## A0A3Q1LWV8 Ig-like domain-containing protein, Bos taurus

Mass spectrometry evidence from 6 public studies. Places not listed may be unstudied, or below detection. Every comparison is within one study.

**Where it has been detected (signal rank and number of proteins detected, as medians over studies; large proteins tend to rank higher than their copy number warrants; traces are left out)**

Brie cheese (microbial community with Bos taurus); #94 of 1400 (1 study)
corpus luteum; #300 of 1700 (1 study)
submandibular gland; #420 of 3100 (1 study)
milk; #150 of 410 (2 studies, 63 to 250)
kefir (microbial community with Bos taurus); #160 of 390 (1 study)
milk (Bos mutus with Bos taurus); #280 of 410 (1 study)

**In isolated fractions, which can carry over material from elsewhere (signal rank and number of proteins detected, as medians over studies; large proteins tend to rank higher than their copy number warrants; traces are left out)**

milk, extracellular vesicles; #30 of 490 (1 study)
heart, mitochondria; #830 of 3500 (1 study)